## slyD (FKBP-type peptidyl-prolyl cis-trans isomerase SlyD) in Helicobacter pylori [O25748]

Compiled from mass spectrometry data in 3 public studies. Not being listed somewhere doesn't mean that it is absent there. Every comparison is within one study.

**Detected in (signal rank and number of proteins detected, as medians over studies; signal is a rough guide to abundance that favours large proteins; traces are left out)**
• cultured cells  no. 260 of 1100 (3 studies, 220 to 1100)

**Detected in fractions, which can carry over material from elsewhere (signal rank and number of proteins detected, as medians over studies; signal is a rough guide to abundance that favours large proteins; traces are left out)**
• cultured cells, shaving supernatant  no. 190 of 800 (1 study)

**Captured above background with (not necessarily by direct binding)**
• Metro-P3 probe pull-down vs DMSO — avidin pull-downs of probe-labelled Helicobacter pylori 26695 cells — 2.2x (n=3)